== TCDM_01500 (Ubiquitin fusion degradation protein 2) in Trypanosoma cruzi [V5DQS1] ==

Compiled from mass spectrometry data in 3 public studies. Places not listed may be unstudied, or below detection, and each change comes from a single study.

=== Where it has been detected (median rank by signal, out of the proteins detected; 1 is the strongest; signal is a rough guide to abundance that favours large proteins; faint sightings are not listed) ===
cultured cells (Trypanosoma cruzi with Rattus norvegicus)  #490 of 3100 (1 study)
cultured cells  #1300 of 3200 (3 studies, 260 to 1400)

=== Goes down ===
metacyclic trypomastigotes vs epimastigotes — Trypanosoma cruzi Sylvio X10 metacyclic trypomastigotes purified from culture vs Trypanosoma cruzi Sylvio X10 epimastigotes from axenic culture — 1.7x (n=4)
amastigotes vs epimastigotes — Trypanosoma cruzi Sylvio X10 amastigotes purified from infected H9-C2 cardiomyocyte cultures vs Trypanosoma cruzi Sylvio X10 epimastigotes from axenic culture — 1.6x (n=4)